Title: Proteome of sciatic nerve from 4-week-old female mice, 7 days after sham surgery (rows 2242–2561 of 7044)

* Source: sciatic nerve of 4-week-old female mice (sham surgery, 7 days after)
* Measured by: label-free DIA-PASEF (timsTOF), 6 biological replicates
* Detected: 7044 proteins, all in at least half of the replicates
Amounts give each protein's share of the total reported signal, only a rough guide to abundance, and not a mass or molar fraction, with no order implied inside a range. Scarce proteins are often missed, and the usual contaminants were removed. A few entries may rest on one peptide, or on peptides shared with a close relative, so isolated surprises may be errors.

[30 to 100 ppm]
ATP-dependent translocase ABCB1 (Abcb1a/Abcb1b); Phosphatidylserine lipase ABHD16A (Abhd16a); Medium-chain acyl-CoA ligase ACSF2, mitochondrial (Acsf2); Aminoacylase-1 (Acy1); Disintegrin and metalloproteinase domain-containing protein 22 (Adam22); Alcohol dehydrogenase 1 (Adh1); Mitochondrial inner membrane m-AAA protease component AFG3L2 (Afg3l2); Putative adenosylhomocysteinase 3 (Ahcyl2); Allograft inflammatory factor 1-like (Aif1l); Alpha-1,3/1,6-mannosyltransferase ALG2 (Alg2); Protein AMBP (Ambp); AMP deaminase 2 (Ampd2); Ankyrin-1 (Ank1); Rabankyrin-5 (Ankfy1); Anoctamin-10 (Ano10); Anthrax toxin receptor 2 (Antxr2); Aldehyde oxidase 3 (Aox3/Xdh); AP-3 complex subunit beta-1 (Ap3b1); Apolipoprotein A-II (Apoa2); C->U-editing enzyme APOBEC-2 (Apobec2); Serine/threonine-protein kinase A-Raf (Araf); ADP-ribosylation factor GTPase-activating protein 2 (Arfgap2); Arginine and glutamate-rich protein 1 (Arglu1); Rho guanine nucleotide exchange factor 1 (Arhgef1); Cysteine protease ATG4B (Atg4b).
Autophagy protein 5 (Atg5); Ubiquitin-like modifier-activating enzyme ATG7 (Atg7); Endoplasmic reticulum transmembrane helix translocase (Atp13a1); V-type proton ATPase subunit F (Atp6v1f); BAG family molecular chaperone regulator 3 (Bag3); BRI3-binding protein (Bri3bp); Serine/threonine-protein kinase BRSK2 (Brsk2); Bone marrow stromal antigen 2 (Bst2); Carbonic anhydrase 1 (Ca1); Calcium-dependent secretion activator 1 (Cadps); Calcium/calmodulin-dependent protein kinase type 1 (Camk1/Camk1d); Cysteine--tRNA ligase, cytoplasmic (Cars1); Caspase-3 (Casp3); Carbonyl reductase [NADPH] 3 (Cbr3); PAT complex subunit CCDC47 (Ccdc47); Cyclin-dependent kinase inhibitor 1B (Cdkn1b); Phosphatidate cytidylyltransferase 2 (Cds2); Carboxylesterase 1D (Ces1d); CGG triplet repeat-binding protein 1 (Cggbp1); Charged multivesicular body protein 1B2 (Chmp1b2); Charged multivesicular body protein 2b (Chmp2b); Clustered mitochondria protein homolog (Cluh); Citramalyl-CoA lyase, mitochondrial (Clybl); Ciliary neurotrophic factor receptor subunit alpha (Cntfr); Collagen alpha-1(XI) chain (Col11a1).
Coatomer subunit gamma-2 (Copg2); COP9 signalosome complex subunit 7a (Cops7a); Coatomer subunit zeta-1 (Copz1); Ubiquinone biosynthesis protein COQ9, mitochondrial (Coq9); Complexin-1 (Cplx1); Carboxypeptidase N subunit 2 (Cpn2); Serine/threonine-protein phosphatase CPPED1 (Cpped1); Carnitine O-acetyltransferase (Crat); Protein disulfide isomerase Creld1 (Creld1); Cartilage-associated protein (Crtap); Quinone oxidoreductase-like protein 2 (Cryzl2); Cystatin-C (Cst3); Cullin-3 (Cul3); Cytochrome b-245 chaperone 1 (Cybc1); Disabled homolog 2 (Dab2); Dephospho-CoA kinase domain-containing protein (Dcakd); Serine/threonine-protein kinase DCLK2 (Dclk2); DCN1-like protein 1 (Dcun1d1); ATP-dependent RNA helicase DDX19A (Ddx19a); Delta(24)-sterol reductase (Dhcr24); Trans-1,2-dihydrobenzene-1,2-diol dehydrogenase (Dhdh); ATP-dependent RNA helicase DHX15 (Dhx15); Disco-interacting protein 2 homolog B (Dip2b); GTP-binding protein Di-Ras1 (Diras1); DIS3-like exonuclease 2 (Dis3l2).
DnaJ homolog subfamily C member 11 (Dnajc11); Dedicator of cytokinesis protein 9 (Dock9); Dolichol-phosphate mannosyltransferase subunit 1 (Dpm1); Dipeptidyl peptidase 2 (Dpp7); Developmentally-regulated GTP-binding protein 2 (Drg2); D-aminoacyl-tRNA deacylase 1 (Dtd1); Epidermal growth factor receptor (Egfr); Translation initiation factor eIF2B subunit beta (Eif2b2); Eukaryotic translation initiation factor 4 gamma 2 (Eif4g2); Elongator complex protein 3 (Elp3); Embigin (Emb); ER membrane protein complex subunit 8 (Emc8); Band 4.1-like protein 1 (Epb41l1); ERI1 exoribonuclease 3 (Eri3); Persulfide dioxygenase ETHE1, mitochondrial (Ethe1); Fatty acid 2-hydroxylase (Fa2h); Protein Noxp20 (Fam114a1); Protein FAM177A1 (Fam177a1); Phenylalanine--tRNA ligase alpha subunit (Farsa); Phenylalanine--tRNA ligase beta subunit (Farsb); Fibulin-1 (Fbln1); Peptidyl-prolyl cis-trans isomerase FKBP11 (Fkbp11); Peptidyl-prolyl cis-trans isomerase FKBP5 (Fkbp5); Galactocerebrosidase (Galc); Galactose mutarotase (Galm).
Neuromodulin (Gap43); Glutamine amidotransferase-like class 1 domain-containing protein 1 (Gatd1); Glutamate--cysteine ligase catalytic subunit (Gclc); Elongation factor G, mitochondrial (Gfm1); Growth hormone-inducible transmembrane protein (Ghitm); Beta-galactosidase (Glb1); GDP-mannose 4,6 dehydratase (Gmds); Mannose-1-phosphate guanylyltransferase regulatory subunit alpha (Gmppa); Guanine nucleotide-binding protein G(olf) subunit alpha (Gnal); Guanine nucleotide-binding protein subunit beta-4 (Gnb4); Golgin subfamily A member 7 (Golga7); Golgi reassembly-stacking protein 2 (Gorasp2); Glyoxylate reductase/hydroxypyruvate reductase (Grhpr); General transcription factor II-I (Gtf2i); Beta-glucuronidase (Gusb); H2-Aa; H2-Ab1; Heme-binding protein 1 (Hebp1); Heme-binding protein 2 (Hebp2); Hepatic and glial cell adhesion molecule (Hepacam); High mobility group protein HMG-I/HMG-Y (Hmga1); (3R)-3-hydroxyacyl-CoA dehydrogenase (Hsd17b8); Heat shock 70 kDa protein 12B (Hspa12b); Serine protease HTRA2, mitochondrial (Htra2); Interferon-activable protein 205-A (Ifi205a).
Interferon-induced transmembrane protein 2 (Ifitm2); Interleukin-6 receptor subunit beta (Il6st); Inosine-5'-monophosphate dehydrogenase 2 (Impdh2); Inverted formin-2 (Inf2); Importin-4 (Ipo4); Integrin alpha-2 (Itga2); Inositol 1,4,5-trisphosphate-gated calcium channel ITPR2 (Itpr2/Itpr3); Potassium voltage-gated channel subfamily A member 1 (Kcna1); L-2-hydroxyglutarate dehydrogenase, mitochondrial (L2hgdh); Ragulator complex protein LAMTOR3 (Lamtor3); Lysocardiolipin acyltransferase 1 (Lclat1); Lysosomal acid lipase/cholesteryl ester hydrolase (Lipa); Lipase maturation factor 1 (Lmf1); Leucyl-cystinyl aminopeptidase (Lnpep); Endoplasmic reticulum junction formation protein lunapark (Lnpk); Lysophospholipid acyltransferase 5 (Lpcat3); Leucine-rich repeat-containing protein 1 (Lrrc1/Scrib); Leucine-rich repeat-containing protein 47 (Lrrc47); Leucine-rich repeat-containing protein 57 (Lrrc57); E3 ubiquitin-protein ligase LRSAM1 (Lrsam1); Protein LSM12 (Lsm12); U6 snRNA-associated Sm-like protein LSm2 (Lsm2); U6 snRNA-associated Sm-like protein LSm4 (Lsm4); U6 snRNA-associated Sm-like protein LSm8 (Lsm8); Putative RNA-binding protein Luc7-like 1 (Luc7l/Luc7l2).
Acyl-protein thioesterase 2 (Lypla2); Leucine zipper transcription factor-like protein 1 (Lztfl1); Core histone macro-H2A.2 (Macroh2a2); Mannosyl-oligosaccharide 1,2-alpha-mannosidase IA (Man1a1); Dual specificity mitogen-activated protein kinase kinase 2 (Map2k2); Mitogen-activated protein kinase 9 (Mapk9); Methionine--tRNA ligase, cytoplasmic (Mars1); Membrane-bound acylglycerophosphatidylinositol O-acyltransferase MBOAT7 (Mboat7); Methylcrotonoyl-CoA carboxylase beta chain, mitochondrial (Mccc2); Calcium uniporter protein, mitochondrial (Mcu); NAD-dependent malic enzyme, mitochondrial (Me2); Enoyl-[acyl-carrier-protein] reductase, mitochondrial (Mecr); Migration and invasion enhancer 1 (Mien1); 72 kDa type IV collagenase (Mmp2); Methylmalonyl-CoA mutase, mitochondrial (Mmut); MOB kinase activator 2 (Mob2); Mannosyl-oligosaccharide glucosidase (Mogs); Putative helicase MOV-10 (Mov10); Myotubularin-related protein 9 (Mtmr9); Metaxin-1 (Mtx1); Metaxin-2 (Mtx2); Myb-binding protein 1A (Mybbp1a); Myeloid-derived growth factor (Mydgf); MYG1 exonuclease (Myg1); Unconventional myosin-VI (Myo6).
N-acetyl-D-glucosamine kinase (Nagk); Nicotinate phosphoribosyltransferase (Naprt); SH2/SH3 adapter protein Nck1 (Nck1); BOS complex subunit NCLN (Ncln); Nuclear receptor coactivator 5 (Ncoa5); Nicastrin (Ncstn); Protein NDRG4 (Ndrg4); NADH dehydrogenase [ubiquinone] 1 alpha subcomplex subunit 6 (Ndufa6); Neudesin (Nenf); Na(+)/H(+) exchange regulatory cofactor NHE-RF2 (Nherf2); Neurolysin, mitochondrial (Nln); NLR family member X1 (Nlrx1); Glycylpeptide N-tetradecanoyltransferase 1 (Nmt1); Nucleolar protein 56 (Nop56); Cleavage and polyadenylation specificity factor subunit 5 (Nudt21); ORM1-like protein 2 (Ormdl2/Ormdl3); OTU domain-containing protein 7B (Otud7b); Polyadenylate-binding protein 2 (Pabpn1); Platelet-activating factor acetylhydrolase IB subunit alpha1 (Pafah1b3); Polyadenylate-binding protein-interacting protein 1 (Paip1); Phosphoenolpyruvate carboxykinase [GTP], mitochondrial (Pck2); Purkinje cell protein 4-like protein 1 (Pcp4l1); ProSAAS (Pcsk1n); Protein disulfide-isomerase A5 (Pdia5); PDZ and LIM domain protein 4 (Pdlim4).
Pyridoxal-dependent decarboxylase domain-containing protein 1 (Pdxdc1); Platelet endothelial cell adhesion molecule (Pecam1); Peflin (Pef1); Platelet factor 4 (Pf4); Prefoldin subunit 2 (Pfdn2); 6-phosphofructo-2-kinase/fructose-2,6-bisphosphatase 4 (Pfkfb4); Pleckstrin homology-like domain family B member 1 (Phldb1); Phosphoinositide 3-kinase regulatory subunit 4 (Pik3r4); Phosphatidylinositol 5-phosphate 4-kinase type-2 beta (Pip4k2b); Pleckstrin homology domain-containing family A member 7 (Plekha7); Pleckstrin homology domain-containing family F member 1 (Plekhf1); Procollagen-lysine,2-oxoglutarate 5-dioxygenase 1 (Plod1); Plexin-B1 (Plxnb1); Phosphomannomutase 1 (Pmm1); Protein O-glucosyltransferase 3 (Poglut3); Serum paraoxonase/arylesterase 2 (Pon2); Serine/threonine-protein phosphatase 2A 56 kDa regulatory subunit beta isoform (Ppp2r5b); Serine/threonine-protein phosphatase 2A 56 kDa regulatory subunit epsilon isoform (Ppp2r5e); 5'-AMP-activated protein kinase subunit gamma-1 (Prkag1); cGMP-dependent protein kinase 1 (Prkg1); Endothelial protein C receptor (Procr); Phosphoribosyl pyrophosphate synthase-associated protein 2 (Prpsap2); Proteasome subunit beta type-8 (Psmb8); 26S proteasome non-ATPase regulatory subunit 8 (Psmd8); Paraspeckle component 1 (Pspc1).
Phosphoserine phosphatase (Psph); Polypyrimidine tract-binding protein 3 (Ptbp3); Protein tyrosine phosphatase domain-containing protein 1 (Ptpdc1); Pyrroline-5-carboxylate reductase 2 (Pycr2); Pyrroline-5-carboxylate reductase 3 (Pycr3); Ras-related protein Rab-12 (Rab12); Ras-related protein Rab-23 (Rab23); Ras-related protein Rab-32 (Rab32); Ras-related protein Rab-33B (Rab33b); Ras-related protein Rab-3D (Rab3d); Ras-related protein Rab-4A (Rab4a/Rab4b); Rab GTPase-binding effector protein 1 (Rabep1); Rab5 GDP/GTP exchange factor (Rabgef1); Rab-like protein 6 (Rabl6); Double-strand-break repair protein rad21 homolog (Rad21); Ran GTPase-activating protein 1 (Rangap1); Reticulocalbin-2 (Rcn2); Rho-related BTB domain-containing protein 3 (Rhobtb3); Regulator of microtubule dynamics protein 3 (Rmdn3); Ras-related GTP-binding protein A (Rraga/Rragb); Ras-related GTP-binding protein C (Rragc/Rragd); SUMO-activating enzyme subunit 1 (Sae1); Small COPII coat GTPase SAR1B (Sar1b); Secretory carrier-associated membrane protein 4 (Scamp4); Lysosome membrane protein 2 (Scarb2).
Secernin-3 (Scrn3); Translocation protein SEC63 homolog (Sec63); Splicing factor 3B subunit 1 (Sf3b1); SH3 and PX domain-containing protein 2B (Sh3pxd2b); Mitochondrial glutamate carrier 1 (Slc25a22); Adenosine 3'-phospho 5'-phosphosulfate transporter 1 (Slc35b2); SAFB-like transcription modulator (Sltm); Structural maintenance of chromosomes protein 3 (Smc3); Structural maintenance of chromosomes flexible hinge domain-containing protein 1 (Smchd1); Smoothelin (Smtn); Clathrin coat assembly protein AP180 (Snap91); Small nuclear ribonucleoprotein-associated protein B (Snrpb/Snrpn); Sorting nexin-9 (Snx9); SLIT-ROBO Rho GTPase-activating protein 2 (Srgap2); Signal recognition particle subunit SRP54 (Srp54); Signal recognition particle subunit SRP68 (Srp68); Serine/arginine repetitive matrix protein 1 (Srrm1); Single-stranded DNA-binding protein, mitochondrial (Ssbp1); Sarcospan (Sspn); Signal transducer and activator of transcription 5A (Stat5a/Stat5b); Metalloreductase STEAP4 (Steap4); Stromal interaction molecule 1 (Stim1); Striatin-3 (Strn3); Small ubiquitin-related modifier 1 (Sumo1); Switch-associated protein 70 (Swap70).
Serine/threonine-protein kinase TAO1 (Taok1); Serine/threonine-protein kinase TAO3 (Taok3); TBC1 domain family member 10B (Tbc1d10b); TBC1 domain family member 17 (Tbc1d17); Transducin beta-like protein 2 (Tbl2); Testin (Tes); Thrombomodulin (Thbd); Thrombospondin-1 (Thbs1); Thrombospondin-3 (Thbs3); Fructose-2,6-bisphosphatase TIGAR (Tigar); Mitochondrial import inner membrane translocase subunit Tim23 (Timm23); Mitochondrial import inner membrane translocase subunit TIM44 (Timm44); Putative divalent cation/proton antiporter TMEM165 (Tmem165); Transmembrane protein 33 (Tmem33); Thioredoxin-related transmembrane protein 4 (Tmx4); 182 kDa tankyrase-1-binding protein (Tnks1bp1); DNA topoisomerase 1 (Top1); DNA topoisomerase 2-beta (Top2b); Nucleoprotein TPR (Tpr); Tripartite motif-containing protein 2 (Trim2); Cdc42-interacting protein 4 (Trip10); Tetraspanin-8 (Tspan8); Tubulin--tyrosine ligase-like protein 12 (Ttll12); Tubulin alpha-8 chain (Tuba8); Twinfilin-2 (Twf2).
Thioredoxin, mitochondrial (Txn2); UDP-N-acetylhexosamine pyrophosphorylase (Uap1); Ubiquitin-associated protein 2-like (Ubap2l); Ubiquitin-protein ligase E3C (Ube3c); Ubiquitin domain-containing protein UBFD1 (Ubfd1); Ubiquitin-like domain-containing CTD phosphatase 1 (Ublcp1); UBX domain-containing protein 6 (Ubxn6); Ubiquitin recognition factor in ER-associated degradation protein 1 (Ufd1); Uridine 5'-monophosphate synthase (Umps); Vacuolar ATPase assembly integral membrane protein Vma21 (Vma21); Vacuolar protein sorting-associated protein 18 homolog (Vps18); Vacuolar protein-sorting-associated protein 36 (Vps36); Vacuolar protein sorting-associated protein 37A (Vps37a); Vacuolar protein sorting-associated protein VTA1 homolog (Vta1); WD repeat-containing protein 48 (Wdr48); Serine/threonine-protein kinase WNK1 (Wnk1); Exportin-7 (Xpo7); Tyrosine--tRNA ligase, mitochondrial (Yars2); Zinc finger C2HC domain-containing protein 1A (Zc2hc1a); Zinc finger protein 830 (Znf830).